**Homo sapiens C19orf25 – UPF0449 protein C19orf25 [Q9UFG5]**

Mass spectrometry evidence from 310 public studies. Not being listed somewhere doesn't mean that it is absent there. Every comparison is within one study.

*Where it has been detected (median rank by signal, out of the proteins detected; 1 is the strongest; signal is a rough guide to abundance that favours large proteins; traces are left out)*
- glioblastoma primary cells  #630 of 3200 (1 study)
- skin organoid epidermis  #1100 of 7100 (1 study)
- bone marrow plasma cells  #920 of 2800 (1 study)
- jejunal enteroids  #1500 of 6700 (1 study)
- SK-OV-3 cells  #740 of 1300 (2 studies, 610 to 860)
- jejunal mucosa  #1700 of 6400 (1 study)
- jejunal enterocytes  #1700 of 6200 (1 study)
- melanoma tumor  #1200 of 2700 (1 study)
- induced hepatocytes  #1900 of 5900 (1 study)
- Huh7 xenograft tumor (Homo sapiens with Mus musculus)  #1700 of 4400 (1 study)
- pancreatic neuroendocrine neoplasm  #2200 of 7000 (1 study)
- aortic smooth muscle cells  #2000 of 5300 (1 study)
- HMy2.C1R cells  #2400 of 7700 (1 study)
- skin fibroblasts  #2300 of 6800 (2 studies, 2100 to 2500)
- umbilical vein endothelial cells  #2300 of 6500 (1 study)
- A2780 cells  #2500 of 7300 (3 studies, 1300 to 3200)
- H1299 cells  #2600 of 7300 (3 studies, 69 to 4700)
- ABC-1 cells  #1800 of 3300 (1 study)
- PC-3 cells  #2800 of 8300 (2 studies, 1100 to 4500)
- HMEC-1 cells  #1800 of 3300 (1 study)
- synovial fibroblasts  #2000 of 4100 (2 studies, 930 to 3100)
- teratoma  #1800 of 3400 (1 study)
- SK-N-BE(2)-C cells  #2200 of 4700 (1 study)
- HEK293T cells  #2700 of 6400 (17 studies, middle half 2000 to 3600)
- DLD-1 cells  #3200 of 8900 (3 studies, 2200 to 5600)
- AsPC-1 cells  #2700 of 6700 (1 study)
- HMC3 cells  #3000 of 8100 (2 studies, 2500 to 3600)
- ME-1 cells  #2600 of 5800 (1 study)
- UT-7 cells  #2600 of 5900 (1 study)
- hESC-derived organoids  #2900 of 7200 (1 study)
- AMO-1 cells  #2500 of 5300 (1 study)
- SET-2 cells  #2600 of 5900 (1 study)
- lymphoma cell lines  #3300 of 9100 (1 study)
- cultured adipocytes  #2700 of 6000 (1 study)
- MDA-MB-231 cells  #3400 of 9300 (3 studies, 3300 to 5100)
- Panc 10.05 cells  #2600 of 5500 (1 study)
- kidney  #2200 of 3900 (1 study)
- neutrophils  #2200 of 3800 (2 studies, 1300 to 3100)
- granulosa cells  #2400 of 4600 (1 study)
- 2-cell embryo  #2800 of 6100 (1 study)
- SIG-M5 cells  #2800 of 5800 (1 study)
- kidney tubules  #2600 of 5000 (1 study)
- peripheral blood mononuclear cells  #2800 of 5900 (2 studies, 2200 to 3400)
- colorectal cancer organoids  #2900 of 6400 (1 study)
- Merkel cell carcinoma xenograft tumor (Homo sapiens with Mus musculus)  #3800 of 11000 (1 study)
- medulloblastoma tumor  #3400 of 8300 (1 study)
- telencephalic organoids  #2900 of 5900 (1 study)
- monocyte-derived macrophages  #2800 of 5800 (3 studies, 2800 to 3800)
- BeWo b30 cells  #2200 of 3400 (1 study)
- skin-derived mast cells  #2400 of 4100 (1 study)
- MM6 cells  #2900 of 5900 (1 study)
- BJ-5ta cells  #3100 of 6400 (1 study)
- germinal vesicle oocytes  #3000 of 6000 (1 study)
- MD55A3 cells  #3400 of 7700 (1 study)
- QBI-293 cells  #3300 of 7000 (1 study)
- embryonic stem cells  #3700 of 8900 (3 studies, 2400 to 5700)
- hepatocytes  #2600 of 4500 (1 study)
- leukemic stem/progenitor cells  #3500 of 7800 (1 study)
- SKM-1 cells  #3100 of 6000 (1 study)
- blood  #2300 of 3400 (1 study)
- SD-1 cells  #3000 of 5700 (1 study)
- VL-17A cells  #3100 of 6100 (1 study)
- EBC-1 cells  #2800 of 5000 (2 studies, 1800 to 3800)
- MM.1S cells  #3100 of 5900 (5 studies, 1700 to 5300)
- bone marrow mesenchymal stromal cells  #3100 of 5800 (1 study)
- Mono-Mac-6 cells  #3100 of 6000 (1 study)
- Caco-2 cells (Homo sapiens with Severe acute respiratory syndrome coronavirus 2)  #2800 of 4900 (1 study)
- OCI-AML3 cells  #2900 of 5200 (2 studies, 2500 to 3300)
- LNCaP cells  #3800 of 8800 (1 study)
- mobilized peripheral blood CD34+ cells  #3700 of 8300 (1 study)
- K562 cells  #3300 of 6400 (8 studies, middle half 2500 to 3800)
- HUVEC-CS cells  #3100 of 5900 (1 study)
- N/TERT-1 keratinocytes  #3400 of 6900 (1 study)
- HepG2 cells  #3700 of 8200 (9 studies, middle half 2300 to 4700)
- neural progenitor cells  #3500 of 7300 (3 studies, 3200 to 4900)
- PL-21 cells  #3100 of 5700 (1 study)
- NT2-D1 cells  #2900 of 4800 (1 study)
- fibroblasts  #3200 of 6200 (2 studies, 1500 to 4900)
- THP-1 cells  #3300 of 6300 (2 studies, 3000 to 3600)
- pancreas  #3000 of 5400 (2 studies, 2600 to 3500)
- endothelial colony forming cells  #3800 of 8300 (1 study)
- stem cell-derived islets  #2900 of 4700 (1 study)
- double-positive cells  #3200 of 5800 (1 study)
- SK-MEL-239 cells  #2900 of 4700 (1 study)
- hippocampus  #2700 of 4100 (1 study)
- medulloblastoma  #3700 of 7700 (2 studies, 3300 to 4100)
- NB4 cells  #3300 of 6000 (1 study)
- gastric cancer cell lines  #3700 of 7500 (1 study)
- EOL-1 cells  #3300 of 5900 (1 study)
- 1BR3-hTERT cells  #3700 of 7400 (1 study)
- Ewing sarcoma cells  #3700 of 7300 (1 study)
- NCI-H660 cells  #4200 of 9500 (1 study)
- colon goblet cells  #3500 of 6800 (1 study)
- OCI-AML2 cells  #3100 of 5200 (2 studies, 3000 to 3300)
- HCT116 cells  #3400 of 6100 (11 studies, middle half 2600 to 3700)
- MRC-5 cells  #3400 of 5900 (1 study)
- blood outgrowth endothelial cells  #4000 of 8300 (1 study)
- neurons  #3300 of 5800 (1 study)
- OV231 cells  #3700 of 7200 (1 study)
- liver endothelial cells  #4000 of 8400 (1 study)
- liver spheroids  #3400 of 5900 (1 study)
- dermal fibroblasts  #3600 of 6700 (2 studies, 3400 to 3900)
- 22Rv1 cells  #3000 of 4700 (2 studies, 2100 to 3900)
- luminal progenitor cells  #3400 of 5800 (1 study)
- SW1463 cells  #4100 of 8600 (1 study)
- blood platelets  #2800 of 4100 (1 study)
- KG-1a cells  #3400 of 6000 (1 study)
- MOLM-13 cells  #3900 of 7600 (2 studies, 3000 to 4700)
- PANC-1 cells  #3900 of 7800 (3 studies, 3900 to 4000)
- MRC-5 cells (Homo sapiens with Simian adenovirus Y25 with Severe acute respiratory syndrome coronavirus 2)  #3400 of 5900 (1 study)
- RS4;11 cells  #3400 of 5800 (1 study)
- iPSC-derived cardiomyocytes  #3600 of 6400 (4 studies, 2000 to 5800)
- colon  #3100 of 4800 (3 studies, 2600 to 4600)
- cardiac endothelial cells  #4100 of 8400 (1 study)
- pancreatic islets  #3300 of 5200 (2 studies, 2200 to 4300)
- UM-UC-3 cells  #3200 of 5200 (1 study)
- cerebral organoids  #3500 of 6100 (3 studies, 3500 to 4800)
- colorectal adenoma  #3600 of 6300 (2 studies, 3300 to 3800)
- PLB-985 cells  #3500 of 5900 (1 study)
- MV4-11 cells  #3700 of 6700 (3 studies, 3200 to 5100)
- aortic endothelial cells  #4200 of 8600 (1 study)
- high-grade glioma  #3100 of 4600 (1 study)
- bile duct  #3100 of 4600 (1 study)
- iPSC-derived astrocytes  #3300 of 5200 (1 study)
- HEK293 Flp-In cells  #4200 of 8400 (1 study)
- exocrine pancreas  #3800 of 6700 (1 study)
- Hs 578T cells  #3500 of 5800 (1 study)
- DAOY cells  #3800 of 7000 (1 study)
- NCI-H929 cells  #4200 of 8500 (1 study)
- lung  #4200 of 8300 (2 studies, 3800 to 4600)
- BT-474 cells  #4100 of 8000 (2 studies, 3700 to 4500)
- left ventricle  #3200 of 4700 (2 studies, 2800 to 3500)
- Kasumi-1 cells  #3300 of 5200 (2 studies, 3100 to 3600)
- kidney endothelial cells  #4300 of 8500 (1 study)
- Jurkat cells  #4000 of 7500 (4 studies, 3700 to 4600)
- HEL92.1.7 cells  #3600 of 5800 (1 study)
- KG-1 cells  #3600 of 6000 (1 study)
- U937 cells  #3600 of 5800 (3 studies, 3200 to 4200)
- OCI-AML5 cells  #3600 of 5900 (1 study)
- U2OS cells  #4100 of 7800 (6 studies, 2500 to 5800)
- lung endothelial cells  #4300 of 8500 (1 study)
- glioblastoma  #4300 of 8300 (2 studies, 3400 to 5200)
- colorectal tumor  #4700 of 10000 (1 study)
- T47D cells  #3600 of 5900 (1 study)
- substantia nigra  #3400 of 5200 (1 study)
- prefrontal cortex  #4400 of 8500 (1 study)
- induced pluripotent stem cells  #4200 of 7800 (8 studies, middle half 3700 to 4700)
- SW620 cells  #4000 of 7200 (1 study)
- colon organoids  #4100 of 7500 (1 study)
- MIA PaCa-2 cells  #3700 of 6100 (4 studies, 2800 to 4900)
- Flp-In 293 cells  #4200 of 7700 (1 study)
- HL-60 cells  #3700 of 5700 (3 studies, 3000 to 3700)
- iPSC-derived dopaminergic neurons  #4600 of 8800 (1 study)
- breast tumor  #4000 of 6700 (1 study)
- cardiac organoids  #4000 of 6600 (1 study)
- HUVEC  #4500 of 8500 (3 studies, 4400 to 4700)
- Huh7 cells  #4400 of 8200 (5 studies, 2200 to 6500)
- MOLT-4 cells  #3500 of 5000 (1 study)
- SEM cells  #4400 of 8100 (1 study)
- organotypic epidermis  #4000 of 6700 (1 study)
- colon cancer cells  #3900 of 6100 (1 study)
- HEK293 cells  #3800 of 6000 (15 studies, middle half 2600 to 4000)
- CD4+ T cells  #4400 of 7700 (2 studies, 3700 to 5000)
- PSN1 cells  #4700 of 8900 (1 study)
- A549 cells  #4200 of 7300 (4 studies, 170 to 6000)
- lung adenocarcinoma cells  #4200 of 7100 (2 studies, 3200 to 5200)
- mammary xenograft tumor (Homo sapiens with Mus musculus)  #4500 of 8100 (1 study)
- liver  #3900 of 6000 (3 studies, 2600 to 4000)
- brain endothelial cells  #4600 of 8500 (1 study)
- SW480 cells  #4300 of 7500 (2 studies, 2900 to 5800)
- right atrium  #3600 of 5200 (2 studies, 3500 to 3700)
- intestinal epithelial cell monolayers  #3700 of 5500 (1 study)
- A549-ACE2 cells (Homo sapiens with Severe acute respiratory syndrome coronavirus 2)  #3800 of 5700 (1 study)
- MEG-01 cells  #4400 of 7400 (1 study)
- GSC456 glioblastoma stem cells  #4300 of 7000 (1 study)
- HPAC cells  #4000 of 6100 (1 study)
- SH-SY5Y cells  #4400 of 7300 (8 studies, middle half 4100 to 4700)
- A549-ACE2 cells (Homo sapiens with Severe acute respiratory syndrome-related coronavirus)  #3900 of 5700 (1 study)
- HEL cells  #3800 of 5500 (1 study)
- RKO cells  #4300 of 7000 (1 study)
- HAP1 cells  #4400 of 7400 (2 studies, 4400 to 4500)
- brain  #4100 of 6300 (1 study)
- kidney tubulointerstitium  #4300 of 6800 (1 study)
- iPSC-derived cardiac cells  #4300 of 6800 (1 study)
- MCF7 cells  #4600 of 7600 (4 studies, 1700 to 5900)
- LP-1 cells  #4700 of 8100 (1 study)
- mesenchymal stem cells  #4600 of 7500 (1 study)
- iPSC-derived microglia  #4200 of 6500 (1 study)
- HT-29 cells  #4800 of 8300 (4 studies, 3400 to 6800)
- MCF10A cells  #4600 of 7400 (3 studies, 3800 to 5400)
- THP-1 macrophages  #4300 of 6300 (2 studies, 3800 to 4700)
- K029A cells  #4200 of 6300 (1 study)
- iPSC-derived macrophages  #5100 of 9100 (1 study)
- THP-1 macrophages (Homo sapiens with Vaccinia virus)  #4600 of 7200 (1 study)
- ovarian tumor  #4900 of 8100 (2 studies, 4600 to 5100)
- OVCAR-8 cells  #4200 of 6000 (1 study)
- NB1 cells  #4900 of 8300 (2 studies, 4300 to 5600)
- SW1990 cells  #4500 of 7000 (1 study)
- cancer cell lines  #4600 of 7300 (1 study)
- JJN-3 cells  #5000 of 8400 (1 study)
- iPSC-derived neural cells  #5000 of 8300 (1 study)
- proximal tubular epithelial cells  #4400 of 6400 (1 study)
- A375 cells  #4900 of 8000 (3 studies, 1500 to 5200)
- U1 cells (Homo sapiens with Human immunodeficiency virus 1)  #4400 of 6400 (1 study)
- TEX cells  #4500 of 6800 (1 study)
- EA.hy926 cells  #4900 of 7900 (2 studies, 4200 to 5600)
- embryoid bodies  #4700 of 7200 (1 study)
- A549 cells (Homo sapiens with Influenza A virus)  #5200 of 8600 (1 study)
- foreskin fibroblasts  #4800 of 7200 (1 study)
- WM239A cells  #4800 of 7200 (1 study)
- induced neurons  #5300 of 8700 (2 studies, 4200 to 6400)
- cultured breast cell line  #4700 of 6900 (1 study)
- OPM-2 cells  #5200 of 8100 (1 study)
- NALM-6 cells  #5200 of 8100 (1 study)
- OCI-Ly1 cells  #5100 of 7900 (1 study)
- head and neck squamous cell carcinoma tumor  #5500 of 9200 (1 study)
- iPSC-derived neuronal cells  #5100 of 7600 (1 study)
- T-REx-293 cells  #5500 of 8900 (1 study)
- KBM-7 cells  #5200 of 7500 (1 study)
- RC-K8 cells  #5300 of 7800 (1 study)
- TT cells  #5600 of 8100 (1 study)
- HT-1080 cells  #5800 of 8500 (2 studies, 5600 to 5900)
- lentoid bodies  #6100 of 8700 (1 study)
- LS180 cells  #7200 of 11000 (1 study)

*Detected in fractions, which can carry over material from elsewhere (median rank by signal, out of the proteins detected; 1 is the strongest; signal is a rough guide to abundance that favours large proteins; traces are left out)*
- K562 cells, mitochondria insoluble fraction  #690 of 2700 (1 study)
- NLF cells, plasma membrane  #920 of 4300 (1 study)
- SK-N-BE(2)-C cells, plasma membrane  #1200 of 4900 (1 study)
- NB-EBC1 cells, plasma membrane  #1200 of 5000 (1 study)
- neuroblastoma xenograft, plasma membrane  #1300 of 4400 (1 study)

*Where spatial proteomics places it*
- endoplasmic reticulum  HEK293 cells, SGBS adipocytes, THP-1 cells, iNeurons

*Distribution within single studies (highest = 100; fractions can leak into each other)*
- HCC1419 cells 100, T47D cells 97, MDA-MB-157 cells 89, CAL-51 cells 76, down to SUM149PT cells 57
- SET-2 cells 100, ME-1 cells 92, UT-7 cells 87, SIG-M5 cells 77, down to KG-1 cells 41
- HEK293T cells 100, CAL-33 cells 71, Jurkat cells 58, SK-N-AS cells 40
- AsPC-1 cells 100, Panc 10.05 cells 97, HPAC cells 39, PANC-1 cells 37, down to SW1990 cells 28
- HuH-1 cells 100, Huh7 cells 98, Hep3B cells 83, SNU-387 cells 70, down to PLC/PRF/5 cells 13

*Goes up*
- triple-negative breast tumor vs matched adjacent non-tumor tissue — surgically resected breast tissue from patients with triple-negative breast cancer — 2.8x (n=9)
- auxin-induced UPF1 depletion (15 h) vs DMSO — human HCT116 cells with auxin-inducible degron-tagged UPF1 — 1.7x (n=5)
- auxin-induced UPF1 depletion (18 h) vs DMSO — human HCT116 cells with auxin-inducible degron-tagged UPF1 — 1.5x (n=5)
- auxin-induced UPF1 depletion (24 h) vs DMSO — human HCT116 cells with auxin-inducible degron-tagged UPF1 — 1.6x (n=4)
- induced hepatocytes vs iPSCs, both control — induced hepatocytes differentiated from human iPSCs in culture vs human induced pluripotent stem cells — 2.8x (n=5)
- ATG12 knockout vs wild type — human H9 embryonic stem cell-derived induced neurons at day 20 of differentiation — 1.6x (n=4)
- penta ER-phagy receptor knockout vs wild type — human H9 embryonic stem cell-derived induced neurons at day 20 of differentiation — 1.4x (n=4)
- 1000 nM PTN vs untreated — human iPSC-derived microglia-like cells — 3x (n=4)
- day 7 of differentiation vs day 0 iPSCs — human Ff-I01 iPSCs differentiated into hepatocyte-like cells in 2D culture — 1.9x (n=3)
- day 9 of differentiation vs day 0 iPSCs — human Ff-I01 iPSCs differentiated into hepatocyte-like cells in 2D culture — 1.7x (n=3)
- day 11 of differentiation vs day 0 iPSCs — human Ff-I01 iPSCs differentiated into hepatocyte-like cells in 2D culture — 1.7x (n=3)
- day 13 of differentiation vs day 0 iPSCs — human Ff-I01 iPSCs differentiated into hepatocyte-like cells in 2D culture — 2.1x (n=3); this study has 2 more such comparisons
- hypoxia (1% O2, 48 h) then 5-day normoxic recovery vs normoxia at day 25 — iPSC-derived kidney organoids at day 25 of differentiation — 1.8x (n=4)
- MALAT1 knockdown vs negative control — human LM3 hepatocellular carcinoma cells — quantified only in MALAT1 knockdown (n=3)
- STARD7 shRNA knockdown vs control shRNA — human MCF7 breast cancer cells — 1.9x (n=3)
- 10 µM TBBPS vs DMSO (4 days) — in vitro differentiated human SGBS adipocytes — 3.8x (n=4)
- 10 µM TCBPS vs DMSO (4 days) — in vitro differentiated human SGBS adipocytes — 3.3x (n=4)
- 10 µM TBBPS vs DMSO (8 days) — in vitro differentiated human SGBS adipocytes — 2.1x (n=4)
- 10 µM TCBPS vs DMSO (8 days) — in vitro differentiated human SGBS adipocytes — 2.2x (n=4)
- differentiated vs undifferentiated, wild type — human SH-SY5Y neuroblastoma cells — 1.8x (n=3)
- heterozygous USP7 knockout vs wild type, differentiated — human SH-SY5Y neuroblastoma cells — 2.1x (n=3)
- MZ1-resistant vs parental — human SUM159 breast cancer cells — 1.6x (n=4)

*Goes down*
- Torin vs DMSO — cultured human cells (FamC set) — 1.4x (n=4)
- invasive carcinoma vs FOXJ1-negative epithelium — laser-microdissected epithelial cells from human fallopian tube lesions and high-grade serous carcinoma — 1.6x (n=6)
- hypoxia (1% O2, 1 week) vs normoxia (21% O2) — human HEK293 wild-type cells — 1.8x (n=3)
- diclofenac vs DMSO vehicle — human HepG2 hepatoma cells — 1.6x (n=3)
- serum starvation (0.01% FBS, 1 day) vs complete medium — proliferative early-passage human IMR90 lung fibroblasts — 1.6x (n=3)
- FAM134A/B/C triple knockout vs wild type — day-12 induced neurons derived from human H9 embryonic stem cells — 1.4x (n=3)
- day 14 of neuronal induction vs undifferentiated iPSCs — human iPSC-derived cells carrying doxycycline-inducible NGN2, cultured feeder-free — 1.5x (n=3)
- day 60 vs day 5 of maturation, cTnC D65A mutant — human iPSC-derived cardiomyocytes — quantified only in D65A day 5 (n=3)
- apical-out suspension culture vs Matrigel culture, both in differentiation medium for 6 days — human jejunal enteroids derived from adult stem cells — 1.5x (n=4)
- palbociclib alone (enlarged) vs palbociclib plus Torin1 for 6 days — human RPE1 cells arrested in G1 with palbociclib — 1.5x (n=3)
- enlarged cells vs contact-inhibited cells, both in palbociclib for 6 days — human RPE1 cells arrested in G1 with palbociclib — 1.3x (n=3)

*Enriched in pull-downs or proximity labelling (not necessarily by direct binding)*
- anti-PDZD8 immunoprecipitation vs no-antibody control — immunoprecipitates from DSP-crosslinked human HCT116 cells — 2.7x (n=3)
- anti-Protrudin immunoprecipitation vs no-antibody control — immunoprecipitates from DSP-crosslinked human HCT116 cells — 4.5x (n=3)
- Flag-UBL3 pull-down vs Flag empty vector — anti-FLAG pull-downs from human MDA-MB-231 cells — quantified only in Flag-UBL3 (n=3)
- Flag-UBL3 pull-down vs Flag-UBL3 C113/114A mutant pull-down — anti-FLAG pull-downs from human MDA-MB-231 cells — quantified only in Flag-UBL3 (n=3)
- IFNAR1-TurboID vs Lyn11-GFP-TurboID, both with IFN-α2 for 20 min — streptavidin pull-downs of biotinylated proteins from human MRC-5/hTERT lung fibroblasts expressing TurboID fusions — quantified only in IFNAR1 20 min (n=3)
- IFNAR1-TurboID vs Lyn11-GFP-TurboID, both with IFN-α2 for 60 min — streptavidin pull-downs of biotinylated proteins from human MRC-5/hTERT lung fibroblasts expressing TurboID fusions — quantified only in IFNAR1 60 min (n=3)

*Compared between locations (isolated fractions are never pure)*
- membrane/organelle fraction vs cytosol, resting cells — Homo sapiens CD4+ T cells — 2.8x higher (n=3)
- HepG2 cells vs PH5CH hepatocytes — Homo sapiens — 2.3x lower (n=3)